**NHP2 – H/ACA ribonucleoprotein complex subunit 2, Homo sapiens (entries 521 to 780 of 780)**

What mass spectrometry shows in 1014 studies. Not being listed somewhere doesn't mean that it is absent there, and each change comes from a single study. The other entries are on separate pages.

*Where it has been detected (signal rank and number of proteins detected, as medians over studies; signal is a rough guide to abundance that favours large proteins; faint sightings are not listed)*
  pericytes (Homo sapiens with Severe acute respiratory syndrome coronavirus 2)  #3200 of 6500 (1 study)
  SaOS-2 cells  #3300 of 7000 (1 study)
  CHME3 cells  #2500 of 3800 (1 study)
  kidney  #2500 of 3900 (3 studies, 1200 to 2600)
  HSMM-C3 cells  #2600 of 4100 (1 study)
  hepatic stellate cells  #3200 of 6400 (1 study)
  foreskin fibroblasts  #2900 of 5100 (2 studies, 2000 to 3800)
  testis  #3100 of 5700 (1 study)
  embryoid bodies  #3500 of 7200 (1 study)
  transplanted colon organoids  #2800 of 4700 (1 study)
  nasal mucosa  #2600 of 4000 (1 study)
  iPSC-derived astrocytes (Homo sapiens with JC polyomavirus)  #3600 of 7600 (1 study)
  stem cell-derived cerebral organoids  #3100 of 5600 (1 study)
  kidney cortex  #3200 of 6200 (1 study)
  primary hepatocytes  #3000 of 5400 (2 studies, 2700 to 3400)
  blood neutrophils  #2600 of 4000 (5 studies, 1800 to 2700)
  liver  #3200 of 5800 (8 studies, middle half 2700 to 3900)
  GAMG cells  #3500 of 7000 (2 studies, 2900 to 4100)
  urothelial cells  #3600 of 7500 (1 study)
  monocyte-derived mature dendritic cells (Homo sapiens with Human alphaherpesvirus 1)  #2600 of 3900 (1 study)
  induced hepatocytes  #3200 of 5900 (1 study)
  HFFF-TERT fibroblasts (Homo sapiens with human cytomegalovirus)  #3200 of 5800 (1 study)
  NT2-D1 cells  #2900 of 4800 (1 study)
  A1847 cells  #2800 of 4400 (1 study)
  ovarian clear cell carcinoma cells  #3300 of 6100 (1 study)
  skin-derived mast cells  #2700 of 4100 (1 study)
  ERα-CALUX cells  #2900 of 4700 (1 study)
  NCI-H1568 cells  #3600 of 7200 (1 study)
  BT-549 cells  #3300 of 5900 (4 studies, 1200 to 4300)
  urothelial cells (Homo sapiens with BK polyomavirus)  #3700 of 7500 (1 study)
  Ishikawa cells  #3100 of 5400 (2 studies, 2300 to 4000)
  BT-20 cells  #3900 of 8100 (1 study)
  iPSC-derived microglia  #3500 of 6700 (2 studies, 3100 to 4000)
  iPSC-derived neuronal cells  #3800 of 7600 (1 study)
  NCI-H929 cells  #4000 of 8500 (1 study)
  breast tumor  #2900 of 4500 (4 studies, 1300 to 4600)
  OECM-1 cells  #3600 of 6700 (1 study)
  SKOV3-IP1 cells  #3500 of 6300 (1 study)
  patient-derived glioblastoma cells  #2800 of 4100 (1 study)
  HFFF-TERT fibroblasts (Homo sapiens with Vaccinia virus)  #3700 of 6900 (2 studies, 3400 to 4000)
  HFFF-TERT fibroblasts  #3700 of 6900 (2 studies, 3300 to 4100)
  Hs 578T cells  #3300 of 5600 (2 studies, 3100 to 3600)
  stem cell-derived islets  #3100 of 4700 (1 study)
  patient-derived tumoroids  #3700 of 6600 (1 study)
  pericytes  #3700 of 6500 (1 study)
  colon goblet cells  #3700 of 6800 (1 study)
  D283 Med cells  #4500 of 9600 (1 study)
  HEK293T cells (Homo sapiens with Severe acute respiratory syndrome coronavirus 2)  #3300 of 5200 (1 study)
  cancer cell lines  #3800 of 6900 (2 studies, 2700 to 4900)
  pelvis  #3400 of 5400 (1 study)
  luminal progenitor cells  #3600 of 5800 (1 study)
  interventricular septum  #3500 of 5400 (1 study)
  brain  #3800 of 6300 (1 study)
  HFF-1 cells (Homo sapiens with Human betaherpesvirus 5)  #3400 of 5100 (1 study)
  HCCLM3 cells  #3600 of 5800 (1 study)
  exocrine pancreas parenchyma  #3700 of 5900 (1 study)
  placenta barrier model  #4100 of 7000 (1 study)
  HFFF-TERT fibroblasts (Homo sapiens with Human betaherpesvirus 5)  #4100 of 7000 (2 studies, 3900 to 4300)
  A549-hACE2 cells  #4000 of 6700 (1 study)
  kidney tubulointerstitium  #4100 of 6800 (1 study)
  A549-hACE2 cells (Homo sapiens with Severe acute respiratory syndrome coronavirus 2)  #4100 of 6700 (1 study)
  LM2 cells  #4300 of 7400 (1 study)
  MRC-5 cells (Homo sapiens with Simian adenovirus Y25 with Severe acute respiratory syndrome coronavirus 2)  #3900 of 5900 (1 study)
  iPSC-derived retinal pigment epithelium  #4400 of 7600 (1 study)
  adrenal gland  #4000 of 6300 (3 studies, 2300 to 4500)
  anterior lens capsule  #3800 of 5500 (1 study)
  liver sinusoidal endothelial cells  #4300 of 6800 (1 study)
  fibroblasts (Homo sapiens with Murine respirovirus)  #4500 of 7300 (1 study)
  HaCaT cells (Homo sapiens with Human alphaherpesvirus 1)  #4000 of 5800 (1 study)
  left ventricle  #4400 of 6700 (2 studies, 3700 to 5000)
  JJN-3 cells  #4900 of 8400 (1 study)
  renal proximal tubular epithelial cells (Homo sapiens with BK polyomavirus)  #4700 of 7500 (1 study)
  K029A cells  #4400 of 6600 (1 study)
  osteosarcoma cells  #4600 of 7100 (1 study)
  renal proximal tubular epithelial cells  #4800 of 7500 (1 study)
  OCI-Ly1 cells  #4900 of 7900 (1 study)
  metastatic pancreatic ductal adenocarcinoma tumor  #4700 of 7000 (1 study)
  kidney tubular epithelial cells  #5700 of 9200 (1 study)
  prefrontal cortex  #5800 of 8500 (1 study)

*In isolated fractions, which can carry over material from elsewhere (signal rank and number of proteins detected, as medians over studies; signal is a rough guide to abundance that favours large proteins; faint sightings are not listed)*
  H1299 cells, nuclear inclusions  #190 of 3300 (1 study)
  MDA-MB-231 cells, nucleus  #250 of 4600 (1 study)
  HL-60 cells, nucleus  #170 of 1900 (1 study)
  HEK293 cells, Sarkosyl-soluble fraction  #240 of 3300 (1 study)
  U2OS cells, microtubule-enriched residue  #290 of 2800 (1 study)
  coronary artery endothelial cells, nucleus  #190 of 1200 (1 study)
  IMR-90 cells, insoluble fraction  #480 of 7300 (1 study)
  HCT116 cells, nucleoli  #200 of 970 (1 study)
  engineered vascular tissue, ECM-enriched extract (guanidine)  #570 of 7800 (1 study)
  myeloma plasma cells, cell surface  #300 of 2000 (1 study)
  Huh7 cells, polysomes (Homo sapiens with Zika virus)  #220 of 960 (1 study)
  Huh7 cells, polysomes (Homo sapiens with Dengue virus)  #220 of 880 (1 study)
  HEK293 cells, chromatin  #500 of 4500 (1 study)
  HAP1 cells, nucleus  #370 of 2400 (1 study)
  foreskin fibroblasts, nucleus  #510 of 4500 (1 study)
  U2OS cells, chromatin  #490 of 3600 (2 studies, 290 to 680)
  HEK293F cells, nucleus  #660 of 5100 (1 study)
  Huh7 cells, polysomes (Homo sapiens with Poliovirus)  #300 of 990 (1 study)
  HCT116 cells, nucleus  #620 of 3700 (2 studies, 260 to 980)
  REH cells, nucleus  #410 of 1400 (1 study)
  KBM-7 cells, chromatin  #640 of 3200 (1 study)
  NCI-H358 tumoroids, extracellular matrix extract  #580 of 2500 (1 study)
  SH-SY5Y cells, cell surface  #560 of 2300 (1 study)
  NGP cells, plasma membrane  #870 of 5500 (1 study)
  U2OS cells, nucleus  #580 of 2300 (2 studies, 470 to 690)
  naive pluripotent stem cells, chromatin  #920 of 5600 (1 study)
  virions (Zaire ebolavirus with Homo sapiens)  #780 of 3300 (1 study)
  HEK293 cells, nucleoplasm  #900 of 3700 (2 studies, 720 to 1100)
  AMO-1 cells, cell surface  #910 of 3400 (1 study)
  BLaER1 cells, chromatin  #1100 of 4800 (1 study)
  engineered vascular tissue, soluble extract  #1600 of 8100 (1 study)
  iPSC-derived cardiac fibroblast matrix, decellularized extracellular matrix  #1400 of 5700 (1 study)
  SK-N-AS cells, plasma membrane  #1200 of 4400 (1 study)
  IMR-5 cells, plasma membrane  #1300 of 4500 (1 study)
  SW480 cells, culture medium  #1400 of 5100 (1 study)
  HEK293T cells, microsomes  #1800 of 6400 (1 study)
  glioblastoma cells, mitochondria-associated membranes  #2100 of 7500 (1 study)

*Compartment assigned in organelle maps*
  nucleus  U2OS cells, NCI-H2009 cells, Flp-In 293 cells, HEK293 cells, iNeurons, CFBE41o- cells

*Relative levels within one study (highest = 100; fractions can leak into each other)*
  haematopoietic and lymphoid cancer cell lines 100, bone cancer cell lines 75, prostate cancer cell lines 73, esophagus cancer cell lines 65, down to central nervous system cancer cell lines 31
  Kupffer cells 100, hepatic stellate cells 56, liver sinusoidal endothelial cells 25, hepatocytes 16
  BV-173 cells cell surface 100, REH cells cell surface 79, SEM cells cell surface 75, EBV B lymphoblastoid cells cell surface 73, down to TOM-1 cells cell surface 53
  Kasumi-1 cells 100, KG-1 cells 88, NB4 cells 83, ME-1 cells 81, down to MM1 cells 34
  A375 cells 100, SK-MEL-3 cells 64, G-361 cells 62, RPMI-7951 cells 56, down to SH-4 cells 45
  KYSE-270 cells 100, SU.86.86 cells 66, TT cells 36, COR-L24 cells 31
  2102Ep cells 100, embryonic stem cells 66, foreskin fibroblasts 43
  vertebra 100, skull 79, pelvis 35
  HuH-1 cells 100, HepG2 cells 98, HLE cells 88, Hep3B cells 81, down to SNU-182 cells 39
  SW1990 cells 100, AsPC-1 cells 49, HPAC cells 48, MIA PaCa-2 cells 16, down to PANC-1 cells 15
  HuH-1 cells 100, PH5CH-LTm cells 98, HepG2 cells 98, PH5CM-LTb1 cells 93, down to SNU-182 cells 38
  OVSAHO cells 100, ES-2 cells 61, NIH:OVCAR-3 cells 60, IGROV1 cells 59, down to SK-OV-3 cells 24
  fractions of neural stem cells: nucleus 100, cytosol 27, whole 23
  fractions of HEK293T cells: microsomes 100, REEP5-positive ER membrane vesicles 40, whole 40
  fractions of HEK293T cells: microsomes 100, SEC61b-positive ER membrane vesicles 64, whole 46

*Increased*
  ITM2B knockdown vs control [migrasomes purified from human 786-O renal carcinoma cells]: 1.9-fold (n=3)
  SARS-CoV-2 infection vs mock [primary human brain astrocytes cultured from healthy cortical tissue]: 1.3-fold (n=3)
  HIV-1 and SARS-CoV-2 co-infection vs mock [primary human brain astrocytes cultured from healthy cortical tissue]: 1.6-fold (n=3)
  triple-negative breast tumor vs matched adjacent non-tumor tissue [surgically resected breast tissue from patients with triple-negative breast cancer]: 1.8-fold (n=9)
  colon tumour vs non-tumour mucosa [extracellular vesicles isolated from the interstitium of human colon tissue]: 2.7-fold (n=10)
  colorectal cancer tumor vs adjacent normal tissue [colon tissue from colorectal cancer patients]: 2-fold (n=45)
  AAV5 triple transfection (72 h) vs mock transfection [human FreeStyle 293-F (HEK293) suspension cells]: 1.6-fold (n=3)
  sodium butyrate plus IL-5 (5 days) vs undifferentiated [human HL-60 clone 15 cells]: 1.5-fold (n=4)
  narciclasine (24 h) vs DMSO [human HMC3 microglial cells]: 1.6-fold (n=3)
  poliovirus (3 h) vs mock [polysomes isolated from human Huh7 cells]: 4.9-fold (n=3)
  poliovirus (4 h) vs mock [polysomes isolated from human Huh7 cells]: 5.6-fold (n=3)
  day 7 vs day 0 of differentiation [human imBMEP-A immortalized bone marrow erythroid progenitor cells]: 2.5-fold (n=8)
  Inflachromene (5 days) vs untreated [proliferative early-passage human IMR90 lung fibroblasts]: 1.6-fold (n=3)
  iPSC 201B7 vs parental dermal fibroblasts [human induced pluripotent stem cells 201B7 vs human dermal fibroblasts HDF1388 in culture]: 1.8-fold (n=3)
  day 5 vs day 3 of doxycycline-induced NGN3 differentiation [human NGN3-inducible iPSC-derived neurons (NGN3m line) differentiated in culture]: 1.8-fold (n=3)
  day 7 of differentiation vs day 0 iPSCs [human Ff-I01 iPSCs differentiated into hepatocyte-like cells in 2D culture]: 1.4-fold (n=3)
  day 17 of differentiation vs day 0 iPSCs [human Ff-I01 iPSCs differentiated into hepatocyte-like cells in 2D culture]: 1.6-fold (n=2)
  PMA vs untreated, in SNORD127-inactivated cells [human K562 cells with SNORD127 gene inactivated]: 1.5-fold (n=3)
  hepatocellular carcinoma tumor vs adjacent non-tumor tissue [liver tissue from patients with hepatocellular carcinoma]: 1.9-fold (n=124)
  lymphocyte-rich hepatocellular carcinoma vs adjacent normal tissue [formalin-fixed paraffin-embedded liver tissue from patients with hepatocellular carcinoma]: 1.6-fold (n=13)
  compound T (48 h) vs DMSO [human LNCaP cells]: 1.7-fold (n=3)
  oxaliplatin vs untreated, both with OGT knockdown [human SW620 colorectal cancer cells]: 1.8-fold (n=3)
  SW620 vs SW480 cells [human SW620 colorectal adenocarcinoma cells vs human SW480 colorectal adenocarcinoma cells]: 1.3-fold (n=3)

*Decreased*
  A922500 (DGAT1 inhibitor, 72 h) vs untreated [human A375 melanoma cells]: 1.5-fold (n=3)
  EBV infection (7 days) vs uninfected [primary B cells isolated from human peripheral blood and cultured]: 1.3-fold (n=3)
  EBV infection (14 days) vs uninfected [primary B cells isolated from human peripheral blood and cultured]: 1.5-fold (n=3)
  EBV infection (28 days) vs uninfected [primary B cells isolated from human peripheral blood and cultured]: 1.6-fold (n=3)
  day 120 vs day 0 of differentiation [human cerebral organoids derived from stem cells]: 1.4-fold (n=4)
  cortical organoids (IDMA medium) vs undifferentiated iPSCs [10-week cortical organoids differentiated from human induced pluripotent stem cells vs human induced pluripotent stem cells (UCLiOO017-A-1 line)]: 2.2-fold (n=3)
  ADAM12S overexpression vs ZsGreen control [human H1688 small cell lung cancer cells stably expressing ZsGreen]: 1.7-fold (n=3)
  gefitinib-resistant HCC827/GR vs parental HCC827 [human HCC827 lung adenocarcinoma cells]: 1.6-fold (n=3)
  MG132 vs DMSO in complete medium [human HEK293T cells]: 1.6-fold (n=4)
  MG132 vs DMSO in cysteine-free medium [human HEK293T cells]: 1.7-fold (n=4)
  MARCHF6 knockout vs non-targeting control [human HEK293T cells]: 1.6-fold (n=3)
  14 days on 2D polystyrene vs day 0 [CD34-positive hematopoietic stem cells from mobilized peripheral blood of healthy donors, expanded in vitro]: 2.1-fold (n=4)
  14 days on 3D PDMS scaffolds vs day 0 [CD34-positive hematopoietic stem cells from mobilized peripheral blood of healthy donors, expanded in vitro]: 2.1-fold (n=4)
  day 12 of hepatogenic differentiation vs day 0 undifferentiated [human induced pluripotent stem cells undergoing hepatogenic differentiation]: 1.8-fold (n=4)
  day 12 of HC3X differentiation vs day 0 undifferentiated [human induced pluripotent stem cells undergoing hepatogenic differentiation]: 2.6-fold (n=4)
  day 20 of HC3X differentiation vs day 0 undifferentiated [human induced pluripotent stem cells undergoing hepatogenic differentiation]: 3.1-fold (n=4)
  miR-940 overexpression vs control pre-miR transfection [human HT-1080 fibrosarcoma cells]: 1.6-fold (n=4)
  ionizing radiation-induced senescence vs proliferating cells [human hTERT RPE-1 retinal pigment epithelial cells]: 1.9-fold (n=4)
  Ngn2-induced neurons (18 days) vs hiPSCs [human hiPSC-derived Ngn2-induced neurons vs human hiPSCs]: 3.5-fold (n=2)
  differentiation time point 10 vs time point 1 [human iPSC-derived NGN2-induced glutamatergic neurons]: 3-fold (n=2)
  day 1 vs day 0 of neuronal differentiation [H9 human embryonic stem cells differentiating into induced neurons by NGN2 induction]: 1.5-fold (n=2)
  day 2 vs day 0 of neuronal differentiation [H9 human embryonic stem cells differentiating into induced neurons by NGN2 induction]: 2.4-fold (n=2)
  day 4 vs day 0 of neuronal differentiation [H9 human embryonic stem cells differentiating into induced neurons by NGN2 induction]: 2.5-fold (n=2)
  day 6 vs day 0 of neuronal differentiation [H9 human embryonic stem cells differentiating into induced neurons by NGN2 induction]: 2.5-fold (n=2); this study has 2 more such comparisons
  9 days of differentiation vs undifferentiated iPSCs [human iPSC-derived NGN2-induced glial-free excitatory neurons (igNeurons) differentiated from iPSCs]: 3-fold (n=3)
  day 40 neurons vs undifferentiated iPSCs [human iPSC-derived NGN2-induced glial-free excitatory neurons (igNeurons) differentiated from iPSCs]: 5.7-fold (n=3)
  day 7 of neuronal induction vs undifferentiated iPSCs [human iPSC-derived cells carrying doxycycline-inducible NGN2, cultured feeder-free]: 1.9-fold (n=3)
  day 14 of neuronal induction vs undifferentiated iPSCs [human iPSC-derived cells carrying doxycycline-inducible NGN2, cultured feeder-free]: 2.3-fold (n=3)
  day 17 of differentiation vs day 0 [human induced pluripotent stem cells differentiated into keratinocytes in culture]: 2.1-fold (n=5)
  day 7 of neuronal differentiation vs undifferentiated iPSCs [human KOLF2.1J iPSCs differentiated into neurons in culture]: 2.5-fold (n=5)
  day 10 of neuronal differentiation vs undifferentiated iPSCs [human KOLF2.1J iPSCs differentiated into neurons in culture]: 1.9-fold (n=5)
  day 14 of neuronal differentiation vs undifferentiated iPSCs [human KOLF2.1J iPSCs differentiated into neurons in culture]: 3.4-fold (n=5)
  day 21 of neuronal differentiation vs undifferentiated iPSCs [human KOLF2.1J iPSCs differentiated into neurons in culture]: 3.7-fold (n=5)
  day 28 of neuronal differentiation vs undifferentiated iPSCs [human KOLF2.1J iPSCs differentiated into neurons in culture]: 3.2-fold (n=5)
  ATP6V1E1 knockdown vs non-targeting control [lysosomes isolated by Lyso-IP from human K562 CRISPRi cells (total lysosomal extract)]: 1.7-fold (n=3)
  100 nM CG-428 (2 h) vs DMSO [human KM-12 colorectal cancer cells]: 2.3-fold (n=3)
  differentiation day 4 (96 h) vs proliferating myoblasts (day -1) [immortalized human KM155C25 skeletal muscle satellite cells]: 1.3-fold (n=3)
  day 15 of differentiation vs day 0, wild type [human LUHMES cells differentiated towards neurons in culture]: 1.8-fold (n=3)
  palbociclib (7 days) vs DMSO, in serum-containing medium [human MDA-MB-231 breast cancer cells]: 1.7-fold (n=2)
  MDA-MB-231 triple-negative breast cancer cells vs non-tumorigenic MCF-10A cells [human MDA-MB-231 breast cancer cells vs human MCF-10A breast epithelial cells]: 1.9-fold (n=9)
  ONECUT2 induction with doxycycline vs uninduced [human NCI-H510 small cell lung cancer cells with doxycycline-inducible ONECUT2]: 1.6-fold (n=4)
  5 uM brequinar (24 h) vs DMSO [human PaTu-8902 pancreatic cancer cells]: 1.3-fold (n=3)
  PC3 prostate cancer cells vs benign RWPE-1 cells, both in MEM [human PC3 prostate cancer cells vs human RWPE-1 benign prostate epithelial cells]: 1.5-fold (n=3)
  day 3 vs day 0 of neuronal induction, 2D culture [human ReNcell neural stem cells differentiated into neurons]: 1.3-fold (n=2)
  day 8 vs day 0 of neuronal induction, 2D culture [human ReNcell neural stem cells differentiated into neurons]: 1.4-fold (n=2)
  day 18 vs day 0 of neuronal induction, 2D culture [human ReNcell neural stem cells differentiated into neurons]: 1.7-fold (n=2)
  day 8 vs day 0 of neuronal induction, 3D culture [human ReNcell neural stem cells differentiated into neurons]: 1.4-fold (n=2)
  day 18 vs day 0 of neuronal induction, 3D culture [human ReNcell neural stem cells differentiated into neurons]: 1.8-fold (n=2)
  palbociclib alone (enlarged) vs palbociclib plus Torin1 for 6 days [human RPE1 cells arrested in G1 with palbociclib]: 1.6-fold (n=3)
  2 days after wounding vs 1 day after wounding [full-thickness skin biopsies from leg wounds of healthy older adults]: 2.2-fold (n=14)
  7 days after wounding vs 1 day after wounding [full-thickness skin biopsies from leg wounds of healthy older adults]: 1.8-fold (n=14)
  Semliki Forest virus infection vs mock [human THP-1 cells]: 1.8-fold (n=4)

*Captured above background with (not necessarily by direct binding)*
  ARNTL pull-down vs IgG, enzalutamide-resistant 42D cells [RIME pull-downs from human 42D enzalutamide-resistant prostate cancer cells]: quantified only in ARNTL 42D (n=4)
  anti-SND1 pull-down vs IgG, uninfected cells [co-immunoprecipitations from human A549-ACE2 cells]: 2.2-fold (n=2)
  anti-SND1 pull-down vs IgG, SARS-CoV-2 infected cells [co-immunoprecipitations from human A549-ACE2 cells]: 2.4-fold (n=2)
  AMANZI G RNA pull-down vs sense control RNA pull-down [RNA pull-downs from nuclear extract of human cultured cells]: 2.2-fold (n=3)
  RAF1 catalytic domain-TurboID vs GFP-TurboID, both in full medium [streptavidin pull-downs of biotinylated proteins from human cells with doxycycline-inducible TurboID fusions]: quantified only in CAT full medium (n=3)
  RNase H digestion of 28S rRNA vs no RNase H [UV-crosslinked human HCT116 cells, RNA-crosslinked proteins released by targeted RNase H digestion]: 2.2-fold (n=5)
  DDX5 IP vs IgG IP, mock-infected [anti-DDX5 immunoprecipitates from human HCT116 cells]: quantified only in Mock DDX5 (n=2)
  DDX5 IP vs IgG IP, SINV-infected [anti-DDX5 immunoprecipitates from human HCT116 cells]: quantified only in SINV DDX5 (n=3)
  UTP4-GFP pull-down vs control [anti-GFP pull-downs from human HCT116 cells]: 7.1-fold (n=3)
  RPS3A-GFP pull-down vs untagged control [anti-GFP pull-downs from human HCT116 cells]: 3.3-fold (n=3)
  tLT330-BirA*Flag pull-down vs BirA*Flag alone [streptavidin pull-downs from human HEK293 cells]: 4.1-fold (n=3)
  wild-type eGFP-FUS co-IP vs FLAG-eGFP control co-IP [anti-GFP co-IPs from human HEK293T cells expressing eGFP-tagged proteins]: quantified only in WT FUS (n=3)
  P525L eGFP-FUS co-IP vs FLAG-eGFP control co-IP [anti-GFP co-IPs from human HEK293T cells expressing eGFP-tagged proteins]: quantified only in P525L FUS (n=3)
  3xFLAG-RRP1B pull-down vs empty FLAG vector, with non-targeting siRNA [anti-FLAG pull-downs from human HEK293T cells]: quantified only in RRP1B siCTRL (n=3)
  G4PID pull-down vs miniTurbo alone [streptavidin pull-downs from human HEK293T cells expressing miniTurbo]: 7.1-fold (n=3)
  CEP70 CC1-2 fragment pull-down vs RAF1 control pull-down [anti-FLAG pull-downs from human HEK293T cells transfected with N-terminal Strep-Flag-tagged constructs]: 4-fold (n=6)
  HA-tagged IGF2BP2 pull-down vs empty-vector control pull-down, Zika virus-infected [anti-HA pull-downs from human Huh7.5 hepatoma cells]: quantified only in IGF2BP2 ZIKV (n=5)
  GFP-USP7 pull-down vs GFP alone [anti-GFP pull-downs from human K562 cells]: quantified only in GFP-USP7 (n=3)
  ARNTL pull-down vs IgG, cells in FBS [RIME pull-downs from human LNCaP prostate cancer cells]: quantified only in ARNTL FBS (n=4)
  ARNTL pull-down vs IgG, cells treated with enzalutamide for 48 h [RIME pull-downs from human LNCaP prostate cancer cells]: quantified only in ARNTL enzalutamide (n=4)
  CXXC1 pull-down vs IgG control [anti-IgG, anti-CXXC1 and anti-SETD1 immunoprecipitations from human multiple myeloma cells]: 4.6-fold (n=4)
  EVI1 IP vs IgG IP, in 4x PLASS control cells [anti-EVI1 immunoprecipitates from nuclear lysates of human MUTZ3 cells vs IgG control immunoprecipitates from nuclear lysates of human MUTZ3 cells]: quantified only in EVI1 IP PLASS (n=3)
  Flag-VHL pull-down vs control pull-down [anti-FLAG pull-downs from human RCC4 cells]: quantified only in Flag-VHL (n=3)
  StcE E447D pull-down vs unenriched lysate [StcE E447D mucin pull-downs from human SK-BR-3 breast cancer cell lysate vs human SK-BR-3 breast cancer cell lysate]: 27-fold (n=3)
  anti-SUMO2/3 IP vs control IgG IP, in wild-type cells [immunoprecipitates from human U2OS cells]: quantified only in WT SUMO2/3 IP (n=3)
  anti-SUMO2/3 IP vs control IgG IP, in SENP3 knockout cells [immunoprecipitates from human U2OS cells]: quantified only in KO SUMO2/3 IP (n=3)
  MXP probe pull-down vs DMSO beads [pull-downs from lysates of BRCA1-corrected human UWB1.289 ovarian cancer cells]: quantified only in Corrected MXP (n=2)
  MXP probe pull-down vs negative-control probe MXP-NC [pull-downs from lysates of BRCA1-corrected human UWB1.289 ovarian cancer cells]: quantified only in Corrected MXP (n=2)

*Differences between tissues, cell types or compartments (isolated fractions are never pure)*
  embryonal carcinoma cells vs foreskin fibroblasts [Homo sapiens]: 2.5-fold higher (n=3)
  nucleus vs cytosol, resting cells [Homo sapiens CD4+ T cells]: 10-fold higher (n=3)
  isolated cerebral vessels vs bulk cortical tissue [cortical brain tissue of healthy adult humans]: 6.8-fold higher (n=4)
  nucleus vs cytoplasm in mock-infected cells [Homo sapiens cultured cells]: 37-fold higher (n=4)
  embryonic stem cells vs foreskin fibroblasts [Homo sapiens]: 1.5-fold higher (n=3)
  FOXJ1-positive vs FOXJ1-negative epithelium [laser-microdissected epithelial cells from human fallopian tube lesions and high-grade serous carcinoma]: 2-fold lower (n=25)
  foreskin fibroblasts vs HS980 embryonic stem cells [Homo sapiens]: 1.3-fold lower (n=3)
  nuclear vs cytoplasmic fraction, mock-infected [Homo sapiens foreskin fibroblasts]: 7.3-fold higher (n=3)
  nuclear fraction vs cytoplasmic fraction [Homo sapiens HEK293F cells]: 12-fold higher (n=4)
  microsomes vs cell lysate [human HEK293T cells expressing cleavable epitope-tagged REEP5]: 2.4-fold higher (n=3)
  microsomes vs cell lysate [human HEK293T cells expressing cleavable epitope-tagged SEC61b]: 2.1-fold higher (n=3)
  hepatic stellate cells vs hepatocytes [Homo sapiens]: 3.7-fold higher (n=3)
  HUVECs vs iPSCs [Homo sapiens]: 2.1-fold lower (n=3)
  neurites vs somata, wild-type ZNF804A [Homo sapiens iPSC-derived cortical neurons]: 3.7-fold lower (n=5)
  KURAMOCHI vs OVSAHO cells [Homo sapiens]: 2.7-fold lower (n=6)
  KURAMOCHI vs NIHOVCAR3 cells [Homo sapiens]: 1.6-fold lower (n=6)
  KURAMOCHI vs CAOV3 cells [Homo sapiens]: 1.5-fold lower (n=6)
  CD44-negative GLAST-negative oligodendrocyte-like cells vs CD44-positive GLAST-positive astrocyte-like cells [sorted cells of the IDH1-mutant astrocytoma-derived line LGG275 after growth factor withdrawal]: 1.7-fold higher (n=3)
  nucleus vs whole cell input [human neural stem cells]: 4.2-fold higher (n=4)
  nucleus vs cytosol [human neural stem cells]: 3.7-fold higher (n=4)
  SCC-25 cells vs HSC-6 cells [Homo sapiens]: 1.6-fold lower (n=3)
  skull vs pelvis [Homo sapiens]: 1.8-fold higher (n=15)

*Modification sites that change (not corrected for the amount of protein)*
  K111 acetylation (Q9NX24): HDAC3 knockout with catalytically inactive HDAC3 vs wild type [human HAP1 cells]: 1.4-fold higher (n=3)
  K69 acetylation (Q9NX24): HDAC3 knockout with catalytically inactive HDAC3 vs wild type [human HAP1 cells]: 1.3-fold higher (n=3)
  S19 phosphorylation (Q9NX24): vvDD-IL2 vaccinia virus infection vs mock [human PANC-1 pancreatic carcinoma cells]: 1.8-fold higher (n=4)